# Fecal bile acids after GUT-103 therapy in EER-colonized gnotobiotic Il10-deficient mice

Germ-free Il10-deficient mice were first colonized with colitis-inducing EER bacterial strains and then given the 17-strain consortium GUT-103 as therapy. They were compared with mice that received EER strains only. GUT-103 was designed to supply protective microbial functions, including bile acid metabolism, that are underrepresented in inflammatory bowel disease. Free bile acids in feces were measured by targeted LC-MS/MS.

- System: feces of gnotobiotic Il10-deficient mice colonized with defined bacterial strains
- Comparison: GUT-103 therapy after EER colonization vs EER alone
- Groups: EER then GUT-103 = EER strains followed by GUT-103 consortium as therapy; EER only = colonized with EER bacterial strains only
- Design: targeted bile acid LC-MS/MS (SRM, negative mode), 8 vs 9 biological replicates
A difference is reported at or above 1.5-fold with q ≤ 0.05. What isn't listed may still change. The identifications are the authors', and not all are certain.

Of 7 compounds compared, 6 were higher and 1 lower in “EER then GUT-103” than in “EER only”.

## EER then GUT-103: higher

| molecule | fold | replicates agreeing |
| --- | --- | --- |
| beta-Muricholic acid | 58× | 8/8 |
| alpha-Muricholic acid | 56× | 8/8 |
| Ursodeoxycholic acid | 25× | 8/8 |
| Chenodeoxycholic acid | 14× | 8/8 |
| Cholic acid | 2.1× | 7/7 |
| Lithocholic acid | 1.7× | 8/8 |

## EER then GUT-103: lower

| compound | fold | replicates agreeing |
| --- | --- | --- |
| Deoxycholic acid | 2.1× | 6/6 |

The largest increases are in unconjugated alpha- and beta-muricholic acid, the mouse's main primary bile acids. This fits added bacterial deconjugation of the taurine-conjugated forms the mouse secretes. Deoxycholic acid is the one bile acid that falls, and conjugated forms were not measured.